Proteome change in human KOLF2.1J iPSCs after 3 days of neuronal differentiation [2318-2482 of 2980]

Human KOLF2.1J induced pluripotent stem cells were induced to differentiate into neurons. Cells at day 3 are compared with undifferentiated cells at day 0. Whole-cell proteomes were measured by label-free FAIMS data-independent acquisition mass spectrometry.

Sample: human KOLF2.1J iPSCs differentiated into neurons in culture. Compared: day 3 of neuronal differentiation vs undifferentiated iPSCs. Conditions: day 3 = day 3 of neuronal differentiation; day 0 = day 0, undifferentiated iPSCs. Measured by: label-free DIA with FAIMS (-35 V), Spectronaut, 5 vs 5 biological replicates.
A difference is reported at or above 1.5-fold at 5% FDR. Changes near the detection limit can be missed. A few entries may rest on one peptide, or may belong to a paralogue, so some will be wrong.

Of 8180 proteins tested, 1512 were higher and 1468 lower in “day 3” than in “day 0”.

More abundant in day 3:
Oxysterol-binding protein-related protein 8 (OSBPL8) [Q9BZF1]: 1.8×, 5/5 agree; Transcription factor Sp2 (SP2) [Q02086]: 1.8×, 5/5 agree; AP-4 complex subunit beta-1 (AP4B1) [Q9Y6B7]: 1.8×, 5/5 agree; CDK5 regulatory subunit-associated protein 3 (CDK5RAP3) [Q96JB5]: 1.8×, 5/5 agree; Tubulin beta-3 chain (TUBB3) [Q13509]: 1.8×, 5/5 agree; Structural maintenance of chromosomes protein 5 (SMC5) [Q8IY18]: 1.8×, 5/5 agree; GPI-anchor transamidase component GPAA1 (GPAA1) [O43292]: 1.8×, 5/5 agree; Vacuolar protein sorting-associated protein 28 homolog (VPS28) [Q9UK41]: 1.8×, 5/5 agree; Ras-related protein Rab-6B (RAB6B) [Q9NRW1]: 1.8×, 5/5 agree; Tyrosine-protein kinase Fyn (FYN) [P06241]: 1.8×, 5/5 agree; N-chimaerin (CHN1) [P15882]: 1.8×, 5/5 agree; RCC1 domain-containing protein 1 (RCCD1) [A6NED2]: 1.8×, 5/5 agree; Heat shock 70 kDa protein 13 (HSPA13) [P48723]: 1.8×, 5/5 agree; Signal peptide peptidase-like 3 (SPPL3) [Q8TCT6]: 1.8×, 5/5 agree; Zinc finger protein 385A (ZNF385A) [Q96PM9]: 1.8×, 5/5 agree; Dihydroxyacetone phosphate acyltransferase (GNPAT) [O15228]: 1.7×, 5/5 agree.
Transformation/transcription domain-associated protein (TRRAP) [Q9Y4A5]: 1.7×, 5/5 agree; Protein CLEC16A (CLEC16A) [Q2KHT3]: 1.7×, 5/5 agree; Cyclin-J (CCNJ) [Q5T5M9]: 1.7×, 5/5 agree; Cell adhesion molecule 4 (CADM4) [Q8NFZ8]: 1.7×, 5/5 agree; Guanine nucleotide-binding protein G(i) subunit alpha-2 (GNAI2) [P04899]: 1.7×, 5/5 agree; Myelin expression factor 2 (MYEF2) [Q9P2K5]: 1.7×, 5/5 agree; Histone H2A type 1-B/E (H2AC4/H2AC11/H2AC7/…) [P04908]: 1.7×, 5/5 agree; Retinoblastoma-associated protein (RB1) [P06400]: 1.7×, 5/5 agree; ORM1-like protein 3 (ORMDL3) [Q8N138]: 1.7×, 5/5 agree; Sacsin (SACS) [Q9NZJ4]: 1.7×, 5/5 agree; Nipped-B-like protein (NIPBL) [Q6KC79]: 1.7×, 5/5 agree; Mediator of RNA polymerase II transcription subunit 23 (MED23) [Q9ULK4]: 1.7×, 4/5 agree; Inositol hexakisphosphate and diphosphoinositol-pentakisphosphate kinase 1 (PPIP5K1) [Q6PFW1]: 1.7×, 5/5 agree; MSL complex subunit 3 (MSL3) [Q8N5Y2]: 1.7×, 5/5 agree; Polycomb protein EED (EED) [O75530]: 1.7×, 5/5 agree; tRNA-queuosine alpha-mannosyltransferase (GTDC1) [Q4AE62]: 1.7×, 5/5 agree.
tRNA-splicing endonuclease subunit Sen34 (TSEN34) [Q9BSV6]: 1.7×, 5/5 agree; Protein N-lysine methyltransferase METTL21D (VCPKMT) [Q9H867]: 1.7×, 5/5 agree; Ribonuclease inhibitor (RNH1) [P13489]: 1.7×, 5/5 agree; Zinc finger protein 280D (ZNF280D) [Q6N043]: 1.7×, 5/5 agree; Phagosome assembly factor 1 (PHAF1) [Q9BSU1]: 1.7×, 5/5 agree; PRA1 family protein 3 (ARL6IP5) [O75915]: 1.7×, 5/5 agree; Lysine-specific demethylase RSBN1L (RSBN1L) [Q6PCB5]: 1.7×, 5/5 agree; Enhancer of polycomb homolog 1 (EPC1) [Q9H2F5]: 1.7×, 5/5 agree; Myocardin-related transcription factor B (MRTFB) [Q9ULH7]: 1.7×, 5/5 agree; ATP-binding cassette sub-family C member 10 (ABCC10) [Q5T3U5]: 1.7×, 5/5 agree; Protein disulfide-isomerase TMX3 (TMX3) [Q96JJ7]: 1.7×, 5/5 agree; Cilia- and flagella-associated protein 20 (CFAP20) [Q9Y6A4]: 1.7×, 5/5 agree; MICOS complex subunit MIC27 (APOOL) [Q6UXV4]: 1.7×, 5/5 agree; ADP-ribosylation factor-like protein 6-interacting protein 6 (ARL6IP6) [Q8N6S5]: 1.7×, 5/5 agree; ACTN4 [K7EJH8]: 1.7×, 5/5 agree; Beta-centractin (ACTR1B) [P42025]: 1.7×, 5/5 agree.
Zinc finger protein 184 (ZNF184) [Q99676]: 1.7×, 5/5 agree; Solute carrier family 35 member F6 (SLC35F6) [Q8N357]: 1.7×, 5/5 agree; von Hippel-Lindau disease tumor suppressor (VHL) [P40337]: 1.7×, 4/4 agree; Lysine-specific demethylase 5B (KDM5B) [Q9UGL1]: 1.7×, 5/5 agree; Pre-mRNA-splicing factor SLU7 (SLU7) [O95391]: 1.7×, 5/5 agree; 1-phosphatidylinositol 4,5-bisphosphate phosphodiesterase beta-4 (PLCB4) [Q15147]: 1.7×, 5/5 agree; Kinesin light chain 2 (KLC2) [Q9H0B6]: 1.7×, 5/5 agree; Zinc transporter ZIP11 (SLC39A11) [Q8N1S5]: 1.7×, 5/5 agree; Heparanase (HPSE) [Q9Y251]: 1.7×, 5/5 agree; Galactocerebrosidase (GALC) [P54803]: 1.7×, 5/5 agree; RCC1 and BTB domain-containing protein 2 (RCBTB2) [O95199]: 1.7×, 5/5 agree; 2-oxoisovalerate dehydrogenase subunit beta, mitochondrial (BCKDHB) [P21953]: 1.7×, 5/5 agree; T-cell immunomodulatory protein (ITFG1) [Q8TB96]: 1.7×, 5/5 agree; Ephrin-B2 (EFNB2) [P52799]: 1.7×, 5/5 agree; Nuclear respiratory factor 1 (NRF1) [Q16656]: 1.7×, 5/5 agree; Palmitoyl-protein thioesterase ABHD10, mitochondrial (ABHD10) [Q9NUJ1]: 1.7×, 5/5 agree.
Mitochondrial adenyl nucleotide antiporter SLC25A24 (SLC25A24) [Q6NUK1]: 1.7×, 5/5 agree; Exocyst complex component 1 (EXOC1) [Q9NV70]: 1.7×, 5/5 agree; Enoyl-CoA delta isomerase 1, mitochondrial (ECI1) [P42126]: 1.7×, 5/5 agree; CDK5 and ABL1 enzyme substrate 2 (CABLES2) [Q9BTV7]: 1.7×, 5/5 agree; Structural maintenance of chromosomes flexible hinge domain-containing protein 1 (SMCHD1) [A6NHR9]: 1.7×, 5/5 agree; E3 ubiquitin-protein ligase UHRF1 (UHRF1) [Q96T88]: 1.7×, 5/5 agree; Merlin (NF2) [P35240]: 1.7×, 5/5 agree; Selenoprotein N (SELENON) [Q9NZV5]: 1.7×, 5/5 agree; Uncharacterized protein C19orf47 (C19orf47) [Q8N9M1]: 1.7×, 5/5 agree; Ras association domain-containing protein 4 (RASSF4) [Q9H2L5]: 1.7×, 5/5 agree; Nocturnin (NOCT) [Q9UK39]: 1.7×, 5/5 agree; Vacuolar protein sorting-associated protein 53 homolog (VPS53) [Q5VIR6]: 1.7×, 5/5 agree; Inositol polyphosphate 5-phosphatase OCRL (OCRL) [Q01968]: 1.7×, 5/5 agree; Octanoyl-[acyl-carrier-protein]:protein N-octanoyltransferase LIPT2, mitochondrial (LIPT2) [A6NK58]: 1.7×, 5/5 agree; Ligand-dependent nuclear receptor-interacting factor 1 (LRIF1) [Q5T3J3]: 1.7×, 4/5 agree; Adenylate cyclase type 9 (ADCY9) [O60503]: 1.7×, 5/5 agree.
R3H and coiled-coil domain-containing protein 1 (R3HCC1) [Q9Y3T6]: 1.7×, 5/5 agree; Mesoderm induction early response protein 3 (MIER3) [Q7Z3K6]: 1.7×, 5/5 agree; Cytoplasmic dynein 1 heavy chain 1 (DYNC1H1) [Q14204]: 1.7×, 5/5 agree.

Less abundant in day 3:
Clathrin interactor 1 (CLINT1) [Q14677]: 1.7×, 5/5 agree; Aftiphilin (AFTPH) [Q6ULP2]: 1.7×, 4/5 agree; AP complex subunit sigma (AP1S2) [A0A5F9ZHW1]: 1.7×, 5/5 agree; tRNA (carboxymethyluridine(34)-5-O)-methyltransferase ALKBH8 (ALKBH8) [Q96BT7]: 1.7×, 5/5 agree; Breast cancer anti-estrogen resistance protein 1 (BCAR1) [P56945]: 1.7×, 5/5 agree; Fructose-bisphosphate aldolase C (ALDOC) [P09972]: 1.7×, 5/5 agree; Leucine zipper protein 1 (LUZP1) [Q86V48]: 1.7×, 5/5 agree; Nucleolar RNA helicase 2 (DDX21) [Q9NR30]: 1.7×, 5/5 agree; Programmed cell death protein 10 (PDCD10) [Q9BUL8]: 1.7×, 5/5 agree; Pescadillo homolog (PES1) [O00541]: 1.7×, 5/5 agree; Heat shock 70 kDa protein 4 (HSPA4) [P34932]: 1.7×, 5/5 agree; Brefeldin A-inhibited guanine nucleotide-exchange protein 1 (ARFGEF1) [Q9Y6D6]: 1.7×, 5/5 agree; Putative DENN domain-containing protein 10 B (DENND10P1/DENND10) [Q6NSW5]: 1.7×, 5/5 agree; Myb-binding protein 1A (MYBBP1A) [Q9BQG0]: 1.7×, 5/5 agree; Transforming growth factor-beta-induced protein ig-h3 (TGFBI) [Q15582]: 1.7×, 5/5 agree; Regulating synaptic membrane exocytosis protein 4 (RIMS4) [Q9H426]: 1.7×, 5/5 agree; Exonuclease 3'-5' domain-containing protein 2 (EXD2) [Q9NVH0]: 1.7×, 5/5 agree; Sortilin-related receptor (SORL1) [Q92673]: 1.7×, 5/5 agree; Macrophage-capping protein (CAPG) [P40121]: 1.7×, 5/5 agree; Latent-transforming growth factor beta-binding protein 1 (LTBP1) [Q14766]: 1.7×, 5/5 agree; Thioredoxin domain-containing protein 9 (TXNDC9) [O14530]: 1.7×, 5/5 agree; Pleckstrin homology domain-containing family J member 1 (PLEKHJ1) [Q9NW61]: 1.7×, 4/4 agree; Beta-mannosidase (MANBA) [O00462]: 1.7×, 5/5 agree; Arfaptin-1 (ARFIP1) [P53367]: 1.7×, 5/5 agree; E3 ubiquitin-protein ligase UBR5 (UBR5) [O95071]: 1.7×, 5/5 agree; DNA ligase 1 (LIG1) [P18858]: 1.7×, 5/5 agree; BAG family molecular chaperone regulator 4 (BAG4) [O95429]: 1.7×, 5/5 agree; Cytoplasmic polyadenylation element-binding protein 1 (H3BNC9): 1.7×, 5/5 agree; Small ribosomal subunit protein eS21 (RPS21) [P63220]: 1.7×, 5/5 agree; Ubiquitin-conjugating enzyme E2 E1 (UBE2E1) [P51965]: 1.7×, 5/5 agree.
Septin-8 (SEPTIN8) [Q92599]: 1.7×, 5/5 agree; RNA-binding protein 41 (RBM41) [Q96IZ5]: 1.7×, 5/5 agree; Protein EURL homolog (EURL) [Q9NYK6]: 1.7×, 5/5 agree; Serine/threonine-protein kinase ULK4 (ULK4) [Q96C45]: 1.7×, 4/4 agree; Protein chibby homolog 1 (CBY1) [Q9Y3M2]: 1.7×, 4/4 agree; Ankyrin repeat and SOCS box protein 1 (ASB1) [Q9Y576]: 1.7×, 5/5 agree; Voltage-dependent calcium channel gamma-4 subunit (CACNG4) [Q9UBN1]: 1.7×, 5/5 agree; GPN-loop GTPase 1 (GPN1) [Q9HCN4]: 1.7×, 5/5 agree; Dual specificity mitogen-activated protein kinase kinase 1 (MAP2K1) [Q02750]: 1.7×, 5/5 agree; ADP-ribosylation factor-binding protein GGA3 (GGA3) [Q9NZ52]: 1.7×, 5/5 agree; Glutamate-rich protein 1 (ERICH1) [Q86X53]: 1.7×, 5/5 agree; StAR-related lipid transfer protein 7, mitochondrial (STARD7) [Q9NQZ5]: 1.7×, 5/5 agree; tRNA (guanine-N(7)-)-methyltransferase non-catalytic subunit WDR4 (WDR4) [P57081]: 1.7×, 5/5 agree; YTH domain-containing family protein 2 (YTHDF2) [Q9Y5A9]: 1.7×, 5/5 agree; Enoyl-CoA delta isomerase 2 (ECI2) [O75521]: 1.7×, 5/5 agree; Probable RNA-binding protein EIF1AD (EIF1AD) [Q8N9N8]: 1.7×, 5/5 agree; Transmembrane protein 131-like (TMEM131L) [A2VDJ0]: 1.7×, 5/5 agree; Cysteine and histidine-rich domain-containing protein 1 (CHORDC1) [Q9UHD1]: 1.7×, 5/5 agree; Breast cancer type 1 susceptibility protein (BRCA1) [P38398]: 1.7×, 5/5 agree; Rho guanine nucleotide exchange factor 4 (ARHGEF4) [Q9NR80]: 1.7×, 5/5 agree; Ubiquitin carboxyl-terminal hydrolase MINDY-1 (MINDY1) [Q8N5J2]: 1.7×, 3/3 agree; ATP-citrate synthase (ACLY) [P53396]: 1.7×, 5/5 agree; Protein FAM162A (FAM162A) [Q96A26]: 1.7×, 5/5 agree; N-acetyllactosaminide beta-1,6-N-acetylglucosaminyl-transferase (GCNT2) [Q8N0V5]: 1.7×, 5/5 agree; Guanine nucleotide-binding protein-like 3-like protein (GNL3L) [Q9NVN8]: 1.7×, 5/5 agree; Large ribosomal subunit protein eL19 (RPL19) [P84098]: 1.7×, 5/5 agree; Sperm-associated antigen 5 (SPAG5) [Q96R06]: 1.7×, 5/5 agree; Ribose-phosphate pyrophosphokinase 2 (PRPS2) [P11908]: 1.7×, 5/5 agree; NCK-interacting protein with SH3 domain (NCKIPSD) [Q9NZQ3]: 1.7×, 5/5 agree; Thrombospondin-1 (THBS1) [P07996]: 1.7×, 5/5 agree.
Nuclear migration protein nudC (NUDC) [Q9Y266]: 1.7×, 5/5 agree; Centromere protein H (CENPH) [Q9H3R5]: 1.7×, 5/5 agree; PIH1 domain-containing protein 1 (PIH1D1) [Q9NWS0]: 1.7×, 5/5 agree; Peptidyl-prolyl cis-trans isomerase F, mitochondrial (PPIF) [P30405]: 1.7×, 5/5 agree; Lysophospholipid acyltransferase LPCAT4 (LPCAT4) [Q643R3]: 1.7×, 5/5 agree; Ubiquitin-conjugating enzyme E2 Z (UBE2Z) [Q9H832]: 1.6×, 5/5 agree; Inner nuclear membrane protein Man1 (LEMD3) [Q9Y2U8]: 1.6×, 5/5 agree; Follistatin-related protein 1 (FSTL1) [Q12841]: 1.6×, 5/5 agree; Gamma-aminobutyric acid receptor subunit beta-3 (GABRB3) [P28472]: 1.6×, 5/5 agree; Ankyrin repeat and SOCS box protein 3 (ASB3) [Q9Y575]: 1.6×, 5/5 agree; Stearoyl-CoA desaturase (SCD) [O00767]: 1.6×, 5/5 agree; Ubiquitin carboxyl-terminal hydrolase MINDY-2 (MINDY2) [Q8NBR6]: 1.6×, 5/5 agree; DNA fragmentation factor subunit alpha (DFFA) [O00273]: 1.6×, 5/5 agree; GTPase Era, mitochondrial (ERAL1) [O75616]: 1.6×, 5/5 agree; Large ribosomal subunit protein uL16 (RPL10) [P27635]: 1.6×, 5/5 agree; Major facilitator superfamily domain-containing protein 10 (MFSD10) [Q14728]: 1.6×, 5/5 agree; Methionine aminopeptidase 1 (METAP1) [P53582]: 1.6×, 5/5 agree; Large ribosomal subunit protein eL29 (RPL29) [P47914]: 1.6×, 5/5 agree; von Willebrand factor D and EGF domains (VWDE) [A0A3B3IT21]: 1.6×, 5/5 agree; Nucleolar and coiled-body phosphoprotein 1 (NOLC1) [Q14978]: 1.6×, 5/5 agree; Cerebellar degeneration-related protein 2-like (CDR2L) [Q86X02]: 1.6×, 5/5 agree; Testis-specific Y-encoded-like protein 1 (TSPYL1) [Q9H0U9]: 1.6×, 5/5 agree.